**Protein content of plantaris muscle from healthy sedentary mice (1 to 149 of 298)**

The plantaris is a fast-twitch hindlimb muscle. These samples are pooled muscle from healthy sedentary adult mice that served as controls for a B16 melanoma model of cancer cachexia.

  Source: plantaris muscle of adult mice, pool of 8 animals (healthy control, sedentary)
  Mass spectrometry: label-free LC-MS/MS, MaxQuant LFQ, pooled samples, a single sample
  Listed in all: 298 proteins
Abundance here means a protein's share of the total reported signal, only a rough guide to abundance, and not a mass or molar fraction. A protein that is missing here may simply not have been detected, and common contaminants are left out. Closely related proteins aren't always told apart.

{"rank": 1, "symbol": "Myh2", "protein name": "Myosin-2", "abundance (ppm)": 200000}
{"rank": 2, "symbol": "Myl1", "protein name": "Myosin light chain 1/3, skeletal muscle isoform", "abundance (ppm)": 160000}
{"rank": 3, "symbol": "Ttn", "protein name": "Titin", "abundance (ppm)": 64000}
{"rank": 4, "symbol": "Tnnt3", "protein name": "Troponin T, fast skeletal muscle", "abundance (ppm)": 48000}
{"rank": 5, "symbol": "Casq1", "protein name": "Calsequestrin", "abundance (ppm)": 42000}
{"rank": 6, "symbol": "Gapdhrt", "protein name": "Glyceraldehyde-3-phosphate dehydrogenase", "abundance (ppm)": 30000}
{"rank": 7, "symbol": "Pygm", "protein name": "Phosphorylase", "abundance (ppm)": 28000}
{"rank": 8, "symbol": "Tpm2", "protein name": "Tropomyosin 2, beta", "abundance (ppm)": 23000}
{"rank": 9, "symbol": "Ldha", "protein name": "L-lactate dehydrogenase", "abundance (ppm)": 20000}
{"rank": 10, "symbol": "Hba-a1", "protein name": "Alpha globin 1", "abundance (ppm)": 18000}
{"rank": 11, "symbol": "Aldoa", "protein name": "Fructose-bisphosphate aldolase", "abundance (ppm)": 14000}
{"rank": 12, "symbol": "Neb", "protein name": "Nebulin", "abundance (ppm)": 13000}
{"rank": 13, "symbol": "Eno3", "protein name": "phosphopyruvate hydratase", "abundance (ppm)": 12000}
{"rank": 14, "symbol": "Col6a3", "protein name": "Collagen alpha-3(VI) chain", "abundance (ppm)": 8800}
{"rank": 15, "symbol": "Mybpc1", "protein name": "Myosin-binding protein C, slow-type", "abundance (ppm)": 8700}
{"rank": 16, "symbol": "Flnc", "protein name": "", "abundance (ppm)": 8300}
{"rank": 17, "symbol": "Myom2", "protein name": "Myomesin 2", "abundance (ppm)": 8100}
{"rank": 18, "symbol": "Atp5a1", "protein name": "ATP synthase subunit alpha", "abundance (ppm)": 7500}
{"rank": 19, "symbol": "Tpi1", "protein name": "Triosephosphate isomerase", "abundance (ppm)": 6300}
{"rank": 20, "symbol": "Myom1", "protein name": "Myomesin-1", "abundance (ppm)": 6300}
{"rank": 21, "symbol": "Ak1", "protein name": "Adenylate kinase 1", "abundance (ppm)": 6000}
{"rank": 22, "symbol": "Hrc", "protein name": "Histidine rich calcium binding protein", "abundance (ppm)": 5800}
{"rank": 23, "symbol": "Ldb3", "protein name": "LIM domain binding 3", "abundance (ppm)": 5300}
{"rank": 24, "symbol": "Hbb-b1", "protein name": "", "abundance (ppm)": 4300}
{"rank": 25, "symbol": "Pgm2", "protein name": "", "abundance (ppm)": 3800}
{"rank": 26, "symbol": "Plec", "protein name": "Plectin", "abundance (ppm)": 3800}
{"rank": 27, "symbol": "Hspd1", "protein name": "Heat shock protein 1 (chaperonin)", "abundance (ppm)": 3800}
{"rank": 28, "symbol": "Ryr1", "protein name": "", "abundance (ppm)": 3700}
{"rank": 29, "symbol": "Agl", "protein name": "Glycogen debranching enzyme", "abundance (ppm)": 3500}
{"rank": 30, "symbol": "Tpm1", "protein name": "Tropomyosin 1, alpha", "abundance (ppm)": 3500}
{"rank": 31, "symbol": "Eno1", "protein name": "Enolase", "abundance (ppm)": 3400}
{"rank": 32, "symbol": "mt-Co2", "protein name": "Cytochrome c oxidase subunit 2", "abundance (ppm)": 3400}
{"rank": 33, "symbol": "Tnni2", "protein name": "Troponin I, fast skeletal muscle", "abundance (ppm)": 3400}
{"rank": 34, "symbol": "Adssl1", "protein name": "Adenylosuccinate synthetase isozyme 1", "abundance (ppm)": 3200}
{"rank": 35, "symbol": "Pdlim7", "protein name": "PDZ and LIM domain 7", "abundance (ppm)": 3000}
{"rank": 36, "symbol": "Myoz3", "protein name": "Myozenin 3", "abundance (ppm)": 2700}
{"rank": 37, "symbol": "Ndufb8", "protein name": "NADH:ubiquinone oxidoreductase subunit B8", "abundance (ppm)": 2700}
{"rank": 38, "symbol": "Tmod4", "protein name": "Tropomodulin 4", "abundance (ppm)": 2700}
{"rank": 39, "symbol": "Cacna2d1", "protein name": "", "abundance (ppm)": 2400}
{"rank": 40, "symbol": "Atp5pd", "protein name": "ATP synthase peripheral stalk subunit d", "abundance (ppm)": 2400}
{"rank": 41, "symbol": "Ogdh", "protein name": "2-oxoglutarate dehydrogenase complex component E1", "abundance (ppm)": 2400}
{"rank": 42, "symbol": "Pgk1", "protein name": "Phosphoglycerate kinase", "abundance (ppm)": 2300}
{"rank": 43, "symbol": "Fh1", "protein name": "Fumarate hydratase 1", "abundance (ppm)": 2100}
{"rank": 44, "symbol": "Ldha", "protein name": "L-lactate dehydrogenase", "abundance (ppm)": 2000}
{"rank": 45, "symbol": "Bin1", "protein name": "Bin1 protein", "abundance (ppm)": 2000}
{"rank": 46, "symbol": "Pdlim5", "protein name": "PDZ and LIM domain 5", "abundance (ppm)": 1900}
{"rank": 47, "symbol": "Tubb5", "protein name": "Tubulin, beta 5 class I", "abundance (ppm)": 1900}
{"rank": 48, "symbol": "Gm10108", "protein name": "", "abundance (ppm)": 1800}
{"rank": 49, "symbol": "Ndufa5", "protein name": "NADH dehydrogenase [ubiquinone] 1 alpha subcomplex subunit 5", "abundance (ppm)": 1700}
{"rank": 50, "symbol": "Atp5c1", "protein name": "ATP synthase subunit gamma", "abundance (ppm)": 1600}
{"rank": 51, "symbol": "Obscn", "protein name": "Obscurin", "abundance (ppm)": 1600}
{"rank": 52, "symbol": "Gm1840", "protein name": "Glucose-6-phosphate isomerase", "abundance (ppm)": 1500}
{"rank": 53, "symbol": "Gys1", "protein name": "", "abundance (ppm)": 1500}
{"rank": 54, "symbol": "Usp5", "protein name": "Ubiquitin carboxyl-terminal hydrolase", "abundance (ppm)": 1300}
{"rank": 55, "symbol": "Myh7", "protein name": "Myosin, heavy polypeptide 7, cardiac muscle, beta", "abundance (ppm)": 1200}
{"rank": 56, "symbol": "Rps12", "protein name": "Small ribosomal subunit protein eS12", "abundance (ppm)": 1200}
{"rank": 57, "symbol": "Atp2a2", "protein name": "", "abundance (ppm)": 1200}
{"rank": 58, "symbol": "Gm20390", "protein name": "Nucleoside diphosphate kinase", "abundance (ppm)": 1100}
{"rank": 59, "symbol": "Atp1a2", "protein name": "Sodium/potassium-transporting ATPase subunit alpha", "abundance (ppm)": 1100}
{"rank": 60, "symbol": "Actb", "protein name": "Actin, beta", "abundance (ppm)": 1100}
{"rank": 61, "symbol": "Anxa6", "protein name": "Annexin", "abundance (ppm)": 1100}
{"rank": 62, "symbol": "Ndufs2", "protein name": "NADH dehydrogenase [ubiquinone] iron-sulfur protein 2, mitochondrial", "abundance (ppm)": 1100}
{"rank": 63, "symbol": "Vdac1", "protein name": "Non-selective voltage-gated ion channel VDAC1", "abundance (ppm)": 1000}
{"rank": 64, "symbol": "Actn1", "protein name": "F-actin cross-linking protein", "abundance (ppm)": 1000}
{"rank": 65, "symbol": "Pebp1", "protein name": "Phosphatidylethanolamine-binding protein 1", "abundance (ppm)": 970}
{"rank": 66, "symbol": "Prx", "protein name": "Periaxin", "abundance (ppm)": 970}
{"rank": 67, "symbol": "Prkar2a", "protein name": "cAMP-dependent protein kinase type II-alpha regulatory subunit", "abundance (ppm)": 930}
{"rank": 68, "symbol": "Csl", "protein name": "Citrate synthase", "abundance (ppm)": 890}
{"rank": 69, "symbol": "Cacnb1", "protein name": "Voltage-dependent L-type calcium channel subunit beta-1", "abundance (ppm)": 870}
{"rank": 70, "symbol": "Vim", "protein name": "Vimentin", "abundance (ppm)": 850}
{"rank": 71, "symbol": "Gm20425", "protein name": "", "abundance (ppm)": 820}
{"rank": 72, "symbol": "H3f3a", "protein name": "Histone H3", "abundance (ppm)": 800}
{"rank": 73, "symbol": "Capzb", "protein name": "F-actin-capping protein subunit beta", "abundance (ppm)": 800}
{"rank": 74, "symbol": "Dnah10", "protein name": "Dynein, axonemal, heavy chain 10", "abundance (ppm)": 760}
{"rank": 75, "symbol": "Eef1d", "protein name": "Elongation factor 1-delta", "abundance (ppm)": 730}
{"rank": 76, "symbol": "Hsd17b10", "protein name": "3-hydroxyacyl-CoA dehydrogenase type-2", "abundance (ppm)": 720}
{"rank": 77, "symbol": "Ahnak", "protein name": "AHNAK nucleoprotein", "abundance (ppm)": 690}
{"rank": 78, "symbol": "Myh11", "protein name": "Myosin-11", "abundance (ppm)": 660}
{"rank": 79, "symbol": "Phka1", "protein name": "Phosphorylase b kinase regulatory subunit", "abundance (ppm)": 650}
{"rank": 80, "symbol": "Acadvl", "protein name": "Very long-chain specific acyl-CoA dehydrogenase, mitochondrial", "abundance (ppm)": 640}
{"rank": 81, "symbol": "Ndufs4", "protein name": "NADH dehydrogenase [ubiquinone] iron-sulfur protein 4, mitochondrial", "abundance (ppm)": 640}
{"rank": 82, "symbol": "Ndufv1", "protein name": "NADH dehydrogenase [ubiquinone] flavoprotein 1, mitochondrial", "abundance (ppm)": 630}
{"rank": 83, "symbol": "Got1", "protein name": "aspartate transaminase", "abundance (ppm)": 630}
{"rank": 84, "symbol": "Coq8a", "protein name": "Atypical kinase COQ8A, mitochondrial", "abundance (ppm)": 600}
{"rank": 85, "symbol": "Hspg2", "protein name": "Basement membrane-specific heparan sulfate proteoglycan core protein", "abundance (ppm)": 600}
{"rank": 86, "symbol": "Hadhb", "protein name": "Hydroxyacyl-CoA dehydrogenase trifunctional multienzyme complex subunit beta", "abundance (ppm)": 600}
{"rank": 87, "symbol": "Pfn1", "protein name": "Profilin", "abundance (ppm)": 590}
{"rank": 88, "symbol": "Mylpf", "protein name": "Myosin light chain, phosphorylatable, fast skeletal muscle", "abundance (ppm)": 590}
{"rank": 89, "symbol": "Park7", "protein name": "protein deglycase", "abundance (ppm)": 590}
{"rank": 90, "symbol": "Gyg1", "protein name": "Glycogenin-1", "abundance (ppm)": 590}
{"rank": 91, "symbol": "Eif4a2", "protein name": "RNA helicase", "abundance (ppm)": 560}
{"rank": 92, "symbol": "Prdx6", "protein name": "Peroxiredoxin-6", "abundance (ppm)": 560}
{"rank": 93, "symbol": "Idh3b", "protein name": "Isocitrate dehydrogenase [NAD] subunit, mitochondrial", "abundance (ppm)": 510}
{"rank": 94, "symbol": "Tom1", "protein name": "Target of myb1 trafficking protein", "abundance (ppm)": 500}
{"rank": 95, "symbol": "Gpd1", "protein name": "Glycerol-3-phosphate dehydrogenase [NAD(+)]", "abundance (ppm)": 490}
{"rank": 96, "symbol": "Acsl1", "protein name": "Long-chain-fatty-acid--CoA ligase", "abundance (ppm)": 490}
{"rank": 97, "symbol": "Myl2", "protein name": "Myosin, light polypeptide 2, regulatory, cardiac, slow", "abundance (ppm)": 490}
{"rank": 98, "symbol": "Hspa8", "protein name": "Heat shock cognate 71 kDa protein", "abundance (ppm)": 470}
{"rank": 99, "symbol": "Nipsnap2", "protein name": "Glioblastoma amplified sequence", "abundance (ppm)": 470}
{"rank": 100, "symbol": "Dnm1l", "protein name": "Dynamin-1-like protein", "abundance (ppm)": 470}
{"rank": 101, "symbol": "Fbn1", "protein name": "Fibrillin-1", "abundance (ppm)": 460}
{"rank": 102, "symbol": "Uqcrb", "protein name": "Cytochrome b-c1 complex subunit 7", "abundance (ppm)": 450}
{"rank": 103, "symbol": "Lamb1", "protein name": "Laminin subunit beta-1", "abundance (ppm)": 440}
{"rank": 104, "symbol": "Hint1", "protein name": "Histidine triad nucleotide binding protein 1", "abundance (ppm)": 430}
{"rank": 105, "symbol": "Vars1", "protein name": "valine--tRNA ligase", "abundance (ppm)": 430}
{"rank": 106, "symbol": "Eif5a", "protein name": "Eukaryotic translation initiation factor 5A", "abundance (ppm)": 430}
{"rank": 107, "symbol": "Adsl", "protein name": "Adenylosuccinate lyase", "abundance (ppm)": 430}
{"rank": 108, "symbol": "Ndufb10", "protein name": "NADH dehydrogenase [ubiquinone] 1 beta subcomplex subunit 10", "abundance (ppm)": 420}
{"rank": 109, "symbol": "Capns1", "protein name": "Calpain small subunit 1", "abundance (ppm)": 420}
{"rank": 110, "symbol": "Oxct1", "protein name": "Succinyl-CoA:3-ketoacid-coenzyme A transferase", "abundance (ppm)": 410}
{"rank": 111, "symbol": "Ppa2", "protein name": "inorganic diphosphatase", "abundance (ppm)": 410}
{"rank": 112, "symbol": "Hspb1", "protein name": "Heat shock protein 1", "abundance (ppm)": 390}
{"rank": 113, "symbol": "Bsg", "protein name": "Basigin", "abundance (ppm)": 380}
{"rank": 114, "symbol": "Hnrnpl", "protein name": "Heterogeneous nuclear ribonucleoprotein L", "abundance (ppm)": 380}
{"rank": 115, "symbol": "Ppp2r1a", "protein name": "Protein phosphatase 2, regulatory subunit A, alpha", "abundance (ppm)": 370}
{"rank": 116, "symbol": "Ube2v1", "protein name": "Ubiquitin-conjugating enzyme E2 variant 1", "abundance (ppm)": 360}
{"rank": 117, "symbol": "Gm9493", "protein name": "", "abundance (ppm)": 360}
{"rank": 118, "symbol": "Pgls", "protein name": "6-phosphogluconolactonase", "abundance (ppm)": 350}
{"rank": 119, "symbol": "Pcx", "protein name": "Pyruvate carboxylase", "abundance (ppm)": 350}
{"rank": 120, "symbol": "Snta1", "protein name": "Alpha-1-syntrophin", "abundance (ppm)": 350}
{"rank": 121, "symbol": "Col12a1", "protein name": "Collagen alpha-1(XII) chain", "abundance (ppm)": 340}
{"rank": 122, "symbol": "Flna", "protein name": "Filamin, alpha", "abundance (ppm)": 330}
{"rank": 123, "symbol": "Hist1h2al", "protein name": "Histone H2A", "abundance (ppm)": 330}
{"rank": 124, "symbol": "Npepps", "protein name": "Aminopeptidase", "abundance (ppm)": 330}
{"rank": 125, "symbol": "Slc25a3", "protein name": "Solute carrier family 25 member 3", "abundance (ppm)": 320}
{"rank": 126, "symbol": "Fhl1", "protein name": "Four and a half LIM domains protein 1", "abundance (ppm)": 310}
{"rank": 127, "symbol": "Uba52", "protein name": "Ubiquitin-ribosomal protein eL40 fusion protein", "abundance (ppm)": 310}
{"rank": 128, "symbol": "Rps5", "protein name": "Small ribosomal subunit protein uS7", "abundance (ppm)": 310}
{"rank": 129, "symbol": "Hnrnpk", "protein name": "Heterogeneous nuclear ribonucleoprotein K", "abundance (ppm)": 300}
{"rank": 130, "symbol": "Ywhae", "protein name": "Tyrosine 3-monooxygenase/tryptophan 5-monooxygenase activation protein, epsilon polypeptide", "abundance (ppm)": 290}
{"rank": 131, "symbol": "Myh1", "protein name": "Myosin, heavy polypeptide 1, skeletal muscle, adult", "abundance (ppm)": 280}
{"rank": 132, "symbol": "Camk2a", "protein name": "calcium/calmodulin-dependent protein kinase", "abundance (ppm)": 280}
{"rank": 133, "symbol": "Tom1l2", "protein name": "Target of myb1-like 2 (chicken)", "abundance (ppm)": 270}
{"rank": 134, "symbol": "Alyref2", "protein name": "Aly/REF export factor 2", "abundance (ppm)": 260}
{"rank": 135, "symbol": "Fhl3", "protein name": "Four and a half LIM domains protein 3", "abundance (ppm)": 250}
{"rank": 136, "symbol": "Map2k6", "protein name": "mitogen-activated protein kinase kinase", "abundance (ppm)": 240}
{"rank": 137, "symbol": "Speg", "protein name": "Striated muscle-specific serine/threonine-protein kinase", "abundance (ppm)": 240}
{"rank": 138, "symbol": "Synpo2l", "protein name": "Synaptopodin 2-like protein", "abundance (ppm)": 240}
{"rank": 139, "symbol": "Nt5c", "protein name": "5',3'-nucleotidase, cytosolic", "abundance (ppm)": 240}
{"rank": 140, "symbol": "Psmc3", "protein name": "26S proteasome regulatory subunit 6A", "abundance (ppm)": 230}
{"rank": 141, "symbol": "Vapb", "protein name": "Vesicle-associated membrane protein, associated protein B and C", "abundance (ppm)": 230}
{"rank": 142, "symbol": "Dbi", "protein name": "Acyl-CoA-binding protein", "abundance (ppm)": 230}
{"rank": 143, "symbol": "Prdx5", "protein name": "thioredoxin-dependent peroxiredoxin", "abundance (ppm)": 220}
{"rank": 144, "symbol": "Ndufb6", "protein name": "NADH dehydrogenase [ubiquinone] 1 beta subcomplex subunit 6", "abundance (ppm)": 220}
{"rank": 145, "symbol": "Pcmt1", "protein name": "Protein-L-isoaspartate O-methyltransferase", "abundance (ppm)": 210}
{"rank": 146, "symbol": "Npm1", "protein name": "Nucleophosmin", "abundance (ppm)": 210}
{"rank": 147, "symbol": "Xirp1", "protein name": "", "abundance (ppm)": 210}
{"rank": 148, "symbol": "Esd", "protein name": "S-formylglutathione hydrolase", "abundance (ppm)": 210}
{"rank": 149, "symbol": "Hspa4", "protein name": "Heat shock 70 kDa protein 4", "abundance (ppm)": 210}

Fast-muscle contractile proteins lead the list, including myosin-2, the alkali light chain, titin, fast troponin T and nebulin, together with calsequestrin-1 and glycolytic enzymes. Haemoglobin chains and collagen VI reflect blood and extracellular matrix within the tissue. Because the material is a single pooled sample, no variation between animals is captured.